Proteome of untreated wild-type human THP-1 monocytic cells [1-279 of 1119]

THP-1 is a human monocytic leukaemia cell line widely used as a model of monocytes. Here unstimulated wild-type cells were lysed whole and their proteins digested with trypsin, labelled by reductive dimethylation and measured by LC-MS/MS. These cells were the untreated reference in a study of the calcium-dependent protease calpain-2.

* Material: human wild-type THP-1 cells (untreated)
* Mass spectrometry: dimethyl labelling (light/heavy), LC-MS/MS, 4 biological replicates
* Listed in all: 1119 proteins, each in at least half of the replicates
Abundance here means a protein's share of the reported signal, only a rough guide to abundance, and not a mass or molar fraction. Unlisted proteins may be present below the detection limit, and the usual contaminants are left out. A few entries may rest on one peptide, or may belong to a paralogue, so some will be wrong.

1. ACTB/ACTG2/POTEF – Actin, cytoplasmic 1	10%
2. CAP1 – Adenylyl cyclase-associated protein 1	6.7%
3. EEF1A1P5/EEF1A1/EEF1A2 – Putative elongation factor 1-alpha-like 3	4.1%
4. HSP90AB1/HSP90AB3P – Heat shock protein HSP 90-beta	2.4%
5. H2BC13/H2BC14/H2BC15/… – Histone H2B type 1-L	1.9%
6. HSPA8 – Heat shock cognate 71 kDa protein	1.7%
7. MYH9/MYH10 – Myosin-9	1.6%
8. TUBA1B/TUBA1A/TUBA3E – Tubulin alpha-1B chain	1.5%
9. AHNAK – Neuroblast differentiation-associated protein AHNAK	1.2%
10. NPM1 – Nucleophosmin	1.2%
11. ALDOA – Fructose-bisphosphate aldolase A	1.2%
12. HSP90B1/HSP90B2P/IFI44 – Endoplasmin	1.1%
13. P4HB – Protein disulfide-isomerase	1.1%
14. ENO1/ENO3 – Alpha-enolase	1.1%
15. CALR/DDX19B – Calreticulin	1%
16. HSPA5/MTMR10 – Endoplasmic reticulum chaperone BiP	0.99%
17. PKM – Pyruvate kinase PKM	0.88%
18. LMNA – Prelamin-A/C	0.84%
19. NCL – Nucleolin	0.83%
20. H4C1 – Histone H4	0.81%
21. CA2 – Carbonic anhydrase 2	0.78%
22. HNRNPA2B1 – Heterogeneous nuclear ribonucleoproteins A2/B1	0.76%
23. TUBB4B – Tubulin beta-4B chain	0.74%
24. MSN/RWDD1 – Moesin	0.7%
25. PDIA3/SLC4A11 – Protein disulfide-isomerase A3	0.7%
26. HSP90AA1/HSP90AA2P/HSP90AA5P/… – Heat shock protein HSP 90-alpha	0.69%
27. CAPG – Macrophage-capping protein	0.61%
28. HNRNPU – Heterogeneous nuclear ribonucleoprotein U	0.6%
29. PGK1/PGK2 – Phosphoglycerate kinase 1	0.59%
30. H3C15/H3-4/H3C1/… – Histone H3.2	0.57%
31. LDHB – L-lactate dehydrogenase B chain	0.55%
32. HSPB1 – Heat shock protein beta-1	0.53%
33. YWHAZ – 14-3-3 protein zeta/delta	0.53%
34. IDH2 – Isocitrate dehydrogenase [NADP], mitochondrial	0.52%
35. HSPD1 – 60 kDa heat shock protein, mitochondrial	0.51%
36. TPM3 – Tropomyosin alpha-3 chain	0.49%
37. HNRNPK – Heterogeneous nuclear ribonucleoprotein K	0.49%
38. GSN – Gelsolin	0.49%
39. LCP1/PLS3 – Plastin-2	0.48%
40. UBB – Ubiquitin-60S ribosomal protein L40	0.48%
41. CORO1A – Coronin-1A	0.47%
42. ACTA1/ACTC1/ACTG2/… – Actin, alpha skeletal muscle	0.47%
43. CANX – Calnexin	0.46%
44. EEF2 – Elongation factor 2	0.44%
45. H1-3/H1-2/H1-4/… – Histone H1.3	0.4%
46. HSPA9 – Stress-70 protein, mitochondrial	0.4%
47. LGALS1 – Galectin-1	0.4%
48. HNRNPC – Heterogeneous nuclear ribonucleoproteins C1/C2	0.39%
49. ACTN4 – Alpha-actinin-4	0.38%
50. PFN1 – Profilin-1	0.38%
51. EEF1G – Elongation factor 1-gamma	0.36%
52. ARHGDIB – Rho GDP-dissociation inhibitor 2	0.36%
53. PDIA6 – Protein disulfide-isomerase A6	0.36%
54. HDGF – Hepatoma-derived growth factor	0.36%
55. HNRNPA0 – Heterogeneous nuclear ribonucleoprotein A0	0.35%
56. ATP5F1B – ATP synthase F(1) complex subunit beta, mitochondrial	0.35%
57. CFL1/CFL2 – Cofilin-1	0.34%
58. XRCC5 – X-ray repair cross-complementing protein 5	0.34%
59. HYOU1 – Hypoxia up-regulated protein 1	0.33%
60. CES1/CES1P1 – Liver carboxylesterase 1	0.33%
61. TKT – Transketolase	0.33%
62. VIM/GFAP – Vimentin	0.33%
63. TUBB – Tubulin beta chain	0.32%
64. PPIA/PPIAL4F/PPIAL4C/… – Peptidyl-prolyl cis-trans isomerase A	0.32%
65. LMNB1 – Lamin-B1	0.32%
66. TLN1 – Talin-1	0.31%
67. HNRNPA1/HNRNPA1L2 – Heterogeneous nuclear ribonucleoprotein A1	0.31%
68. CAT – Catalase	0.31%
69. H1-5 – Histone H1.5	0.29%
70. PRDX1/PRDX4 – Peroxiredoxin-1	0.29%
71. PDIA4 – Protein disulfide-isomerase A4	0.28%
72. SERBP1 – SERPINE1 mRNA-binding protein 1	0.27%
73. HMGB1/HMGB1P1/SP100 – High mobility group protein B1	0.27%
74. PGD – 6-phosphogluconate dehydrogenase, decarboxylating	0.25%
75. SYNCRIP – Heterogeneous nuclear ribonucleoprotein Q	0.25%
76. HSPA6/HSPA7 – Heat shock 70 kDa protein 6	0.24%
77. ACTN1 – Alpha-actinin-1	0.23%
78. XRCC6/RORC – X-ray repair cross-complementing protein 6	0.23%
79. PARP1 – Poly [ADP-ribose] polymerase 1	0.23%
80. VCP – Transitional endoplasmic reticulum ATPase	0.22%
81. HNRNPD – Heterogeneous nuclear ribonucleoprotein D0	0.22%
82. HSPE1 – 10 kDa heat shock protein, mitochondrial	0.22%
83. SFPQ – Splicing factor, proline- and glutamine-rich	0.21%
84. YWHAB – 14-3-3 protein beta/alpha	0.21%
85. TRIM28 – Transcription intermediary factor 1-beta	0.2%
86. YWHAG – 14-3-3 protein gamma	0.19%
87. NONO – Non-POU domain-containing octamer-binding protein	0.19%
88. YWHAE – 14-3-3 protein epsilon	0.19%
89. H2AC14/H2AC12/H2AC6/… – Histone H2A type 1-J	0.19%
90. ANXA6 – Annexin A6	0.19%
91. HSPA4 – Heat shock 70 kDa protein 4	0.18%
92. RPN1 – Dolichyl-diphosphooligosaccharide--protein glycosyltransferase subunit 1	0.18%
93. EPRS1 – Bifunctional glutamate/proline--tRNA ligase	0.18%
94. FSCN1 – Fascin	0.18%
95. CDC42 – Cell division control protein 42 homolog	0.18%
96. LDHA – L-lactate dehydrogenase A chain	0.17%
97. ANP32A/ANP32D/ANP32CP – Acidic leucine-rich nuclear phosphoprotein 32 family member A	0.17%
98. ANPEP – Aminopeptidase N	0.17%
99. YBX1/YBX2 – Y-box-binding protein 1	0.17%
100. CCT8 – T-complex protein 1 subunit theta	0.17%
101. ARPC1B – Actin-related protein 2/3 complex subunit 1B	0.17%
102. SFN – 14-3-3 protein sigma	0.17%
103. RPSA – Small ribosomal subunit protein uS2	0.17%
104. UBA1 – Ubiquitin-like modifier-activating enzyme 1	0.16%
105. AARS1 – Alanine--tRNA ligase, cytoplasmic	0.16%
106. GANAB – Neutral alpha-glucosidase AB	0.16%
107. RPS3A – Small ribosomal subunit protein eS1	0.16%
108. H1-0 – Histone H1.0	0.16%
109. CAPZA1 – F-actin-capping protein subunit alpha-1	0.16%
110. ANXA2/ANXA2P2 – Annexin A2	0.16%
111. RAN – GTP-binding nuclear protein Ran	0.15%
112. HCLS1 – Hematopoietic lineage cell-specific protein	0.15%
113. RPL4 – Large ribosomal subunit protein uL4	0.15%
114. HNRNPA3 – Heterogeneous nuclear ribonucleoprotein A3	0.15%
115. NME2/NME2P1 – Nucleoside diphosphate kinase B	0.15%
116. CLTC/CLTCL1 – Clathrin heavy chain 1	0.15%
117. CLIC1 – Chloride intracellular channel protein 1	0.15%
118. GAPDH/GAPDHS – Glyceraldehyde-3-phosphate dehydrogenase	0.15%
119. NASP – Nuclear autoantigenic sperm protein	0.14%
120. ACTR3/ACTR3B/ACTR3C – Actin-related protein 3	0.14%
121. HNRNPF – Heterogeneous nuclear ribonucleoprotein F	0.14%
122. FASN – Fatty acid synthase	0.14%
123. RACK1 – Small ribosomal subunit protein RACK1	0.14%
124. HSPA1B/HSPA1A – Heat shock 70 kDa protein 1B	0.14%
125. CTPS1/CTPS2 – CTP synthase 1	0.14%
126. GDI2 – Rab GDP dissociation inhibitor beta	0.13%
127. SSB – Lupus La protein	0.13%
128. RPL5 – Large ribosomal subunit protein uL18	0.13%
129. HADHA – Trifunctional enzyme subunit alpha, mitochondrial	0.13%
130. STIP1 – Stress-induced-phosphoprotein 1	0.13%
131. PRKCSH – Glucosidase 2 subunit beta	0.13%
132. BASP1 – Brain acid soluble protein 1	0.13%
133. FUS – RNA-binding protein FUS	0.13%
134. GLO1 – Lactoylglutathione lyase	0.13%
135. SAMHD1 – Deoxynucleoside triphosphate triphosphohydrolase SAMHD1	0.13%
136. S100A4 – Protein S100-A4	0.13%
137. PHGDH – D-3-phosphoglycerate dehydrogenase	0.12%
138. HNRNPL – Heterogeneous nuclear ribonucleoprotein L	0.12%
139. RHOA/RHOB – Transforming protein RhoA	0.12%
140. IQGAP1 – Ras GTPase-activating-like protein IQGAP1	0.12%
141. ANXA4 – Annexin A4	0.12%
142. RPS7 – Small ribosomal subunit protein eS7	0.12%
143. TPI1 – Triosephosphate isomerase	0.12%
144. KHSRP – Far upstream element-binding protein 2	0.12%
145. RPLP0 – Large ribosomal subunit protein uL10	0.11%
146. TALDO1 – Transaldolase	0.11%
147. RPL6 – Large ribosomal subunit protein eL6	0.11%
148. HNRNPH1 – Heterogeneous nuclear ribonucleoprotein H	0.11%
149. NAP1L1 – Nucleosome assembly protein 1-like 1	0.11%
150. WDR1 – WD repeat-containing protein 1	0.11%
151. RBMX/RBMXL1 – RNA-binding motif protein, X chromosome	0.11%
152. ARHGDIA – Rho GDP-dissociation inhibitor 1	0.11%
153. DDX17 – Probable ATP-dependent RNA helicase DDX17	0.11%
154. DHX9 – ATP-dependent RNA helicase A	0.11%
155. SET/SETSIP – Protein SET	0.11%
156. ACLY – ATP-citrate synthase	0.11%
157. PGAM1/PGAM2/PGAM4 – Phosphoglycerate mutase 1	0.11%
158. TAGLN2/TAGLN3 – Transgelin-2	0.11%
159. EEF1D – Elongation factor 1-delta	0.11%
160. MDH1 – Malate dehydrogenase, cytoplasmic	0.11%
161. SRSF1 – Serine/arginine-rich splicing factor 1	0.11%
162. HMGB2 – High mobility group protein B2	0.11%
163. WARS1 – Tryptophan--tRNA ligase, cytoplasmic	0.11%
164. MDH2 – Malate dehydrogenase, mitochondrial	0.1%
165. TXN – Thioredoxin	0.1%
166. ITGB2 – Integrin beta	0.1%
167. SOD1 – Superoxide dismutase [Cu-Zn]	0.1%
168. GARS1 – Glycine--tRNA ligase	0.099%
169. TMPO – Lamina-associated polypeptide 2, isoforms beta/gamma	0.099%
170. HNRNPM – Heterogeneous nuclear ribonucleoprotein M	0.098%
171. EIF4G1 – Eukaryotic translation initiation factor 4 gamma 1	0.098%
172. ZYX – Zyxin	0.097%
173. SLC25A3 – Solute carrier family 25 member 3	0.097%
174. CAPZB – F-actin-capping protein subunit beta	0.097%
175. APEX1 – DNA repair nuclease/redox regulator APEX1	0.096%
176. STMN1/STMN4/STMN3 – Stathmin	0.096%
177. HSPH1/PKD1L1 – Heat shock protein 105 kDa	0.096%
178. ALDOC – Fructose-bisphosphate aldolase C	0.095%
179. SUB1 – Activated RNA polymerase II transcriptional coactivator p15	0.094%
180. RPS6 – Small ribosomal subunit protein eS6	0.093%
181. VDAC1 – Non-selective voltage-gated ion channel VDAC1	0.092%
182. SLC25A6/SLC25A4 – ADP/ATP translocase 3	0.091%
183. MACROH2A1/MACROH2A2 – Core histone macro-H2A.1	0.091%
184. EIF5A/EIF5AL1 – Eukaryotic translation initiation factor 5A-1	0.091%
185. CDC37 – Hsp90 co-chaperone Cdc37	0.09%
186. RPS4X/RPS4Y1 – Small ribosomal subunit protein eS4, X isoform	0.089%
187. ANXA5 – Annexin A5	0.088%
188. PRKDC – DNA-dependent protein kinase catalytic subunit	0.088%
189. CTSD – Cathepsin D	0.086%
190. PCBP1/PCBP3 – Poly(rC)-binding protein 1	0.086%
191. MARCKS – Myristoylated alanine-rich C-kinase substrate	0.085%
192. EZR – Ezrin	0.085%
193. RPL28 – Large ribosomal subunit protein eL28	0.084%
194. PPT1 – Palmitoyl-protein thioesterase 1	0.083%
195. LAP3 – Cytosol aminopeptidase	0.082%
196. EEF1B2 – Elongation factor 1-beta	0.081%
197. EIF4A1 – Eukaryotic initiation factor 4A-I	0.081%
198. PLIN3 – Perilipin-3	0.081%
199. SF3B2 – Splicing factor 3B subunit 2	0.08%
200. ATP5F1A – ATP synthase F(1) complex subunit alpha, mitochondrial	0.079%
201. RPS2 – Small ribosomal subunit protein uS5	0.078%
202. ST13/ST13P5 – Hsc70-interacting protein	0.077%
203. FERMT3 – Fermitin family homolog 3	0.077%
204. RPS9 – Small ribosomal subunit protein uS4	0.077%
205. FABP5 – Fatty acid-binding protein 5	0.077%
206. HNRNPDL/SYCE1/SHROOM4 – Heterogeneous nuclear ribonucleoprotein D-like	0.076%
207. RANBP1/PKIB – Ran-specific GTPase-activating protein	0.076%
208. RPL3/RPL3L – Large ribosomal subunit protein uL3	0.076%
209. RNH1 – Ribonuclease inhibitor	0.076%
210. ZMPSTE24 – CAAX prenyl protease 1 homolog	0.075%
211. NUCKS1 – Nuclear ubiquitous casein and cyclin-dependent kinase substrate 1	0.075%
212. ATP1A1/ATP1A3 – Sodium/potassium-transporting ATPase subunit alpha-1	0.074%
213. COPA – Coatomer subunit alpha	0.074%
214. ACTR2 – Actin-related protein 2	0.074%
215. IMMT – MICOS complex subunit MIC60	0.073%
216. ERLIN2 – Erlin-2	0.073%
217. CBX3/CBX1 – Chromobox protein homolog 3	0.073%
218. FUBP1 – Far upstream element-binding protein 1	0.072%
219. CCT3 – T-complex protein 1 subunit gamma	0.072%
220. TPM4/CCDC57 – Tropomyosin alpha-4 chain	0.071%
221. DNTTIP2 – Deoxynucleotidyltransferase terminal-interacting protein 2	0.07%
222. PEBP1 – Phosphatidylethanolamine-binding protein 1	0.069%
223. MTDH – Protein LYRIC	0.069%
224. ILF3 – Interleukin enhancer-binding factor 3	0.069%
225. PTPN6 – Tyrosine-protein phosphatase non-receptor type 6	0.069%
226. CCT4 – T-complex protein 1 subunit delta	0.069%
227. RPL7 – Large ribosomal subunit protein uL30	0.069%
228. TCP1 – T-complex protein 1 subunit alpha	0.068%
229. GLUD1/GLUD2/CCDC182 – Glutamate dehydrogenase 1, mitochondrial	0.068%
230. DDX21 – Nucleolar RNA helicase 2	0.068%
231. NUDC – Nuclear migration protein nudC	0.068%
232. PTMA – Prothymosin alpha	0.068%
233. MTHFD1 – C-1-tetrahydrofolate synthase, cytoplasmic	0.067%
234. YARS1 – Tyrosine--tRNA ligase, cytoplasmic	0.067%
235. S100A11 – Protein S100-A11	0.067%
236. SNRNP70 – U1 small nuclear ribonucleoprotein 70 kDa	0.067%
237. PA2G4 – Proliferation-associated protein 2G4	0.067%
238. HLA-A – HLA class I histocompatibility antigen, A alpha chain	0.066%
239. UTS2 – Urotensin-2	0.066%
240. SMAP2 – Stromal membrane-associated protein 2	0.066%
241. HSP90AB2P – Putative heat shock protein HSP 90-beta 2	0.065%
242. MATR3 – Matrin-3	0.065%
243. HMGA1 – High mobility group protein HMG-I/HMG-Y	0.064%
244. LRRFIP1/LRRFIP2 – Leucine-rich repeat flightless-interacting protein 1	0.064%
245. CACYBP – Calcyclin-binding protein	0.063%
246. EIF4B – Eukaryotic translation initiation factor 4B	0.062%
247. PCBP2 – Poly(rC)-binding protein 2	0.062%
248. VDAC2 – Non-selective voltage-gated ion channel VDAC2	0.062%
249. RPL8 – Large ribosomal subunit protein uL2	0.061%
250. GPI – Glucose-6-phosphate isomerase	0.061%
251. RPS3 – Small ribosomal subunit protein uS3	0.061%
252. SHMT2 – Serine hydroxymethyltransferase, mitochondrial	0.061%
253. RAC2/RAC1/RAC3 – Ras-related C3 botulinum toxin substrate 2	0.06%
254. YWHAQ – 14-3-3 protein theta	0.06%
255. SND1 – Staphylococcal nuclease domain-containing protein 1	0.06%
256. ESYT1 – Extended synaptotagmin-1	0.06%
257. BSG – Basigin	0.06%
258. UBE2V1 – Ubiquitin-conjugating enzyme E2 variant 1	0.059%
259. PABPC4 – Polyadenylate-binding protein 4	0.058%
260. PTBP1 – Polypyrimidine tract-binding protein 1	0.058%
261. NUCB2 – Nucleobindin-2	0.058%
262. ETFA – Electron transfer flavoprotein subunit alpha, mitochondrial	0.058%
263. ATP2A2/ATP2A1/ATP2A3 – Sarcoplasmic/endoplasmic reticulum calcium ATPase 2	0.058%
264. HNRNPAB – Heterogeneous nuclear ribonucleoprotein A/B	0.058%
265. SUMO3 – Small ubiquitin-related modifier 3	0.058%
266. VARS1 – Valine--tRNA ligase	0.057%
267. RPS8 – Small ribosomal subunit protein eS8	0.056%
268. ALDH2/ALDH1A2/ALDH1A1 – Aldehyde dehydrogenase, mitochondrial	0.056%
269. CNN2 – Calponin-2	0.056%
270. CCT7 – T-complex protein 1 subunit eta	0.056%
271. SLC3A2 – Amino acid transporter heavy chain SLC3A2	0.056%
272. TUBB6/TUBB8B – Tubulin beta-6 chain	0.056%
273. RPL11 – Large ribosomal subunit protein uL5	0.056%
274. PRDX3 – Thioredoxin-dependent peroxide reductase, mitochondrial	0.055%
275. VASP – Vasodilator-stimulated phosphoprotein	0.055%
276. DDX5 – Probable ATP-dependent RNA helicase DDX5	0.055%
277. LONP1 – Lon protease homolog, mitochondrial	0.054%
278. PTPRC – Receptor-type tyrosine-protein phosphatase C	0.054%
279. RAP1B – Ras-related protein Rap-1b	0.054%

Cytoskeletal proteins, chaperones, glycolytic enzymes and histones fill the top of the list, as expected for a dividing cell line. Leukocyte actin regulators such as macrophage-capping protein (CAPG), coronin-1A and plastin-2 (LCP1) rank among the more abundant proteins, in keeping with the myeloid origin of the cells.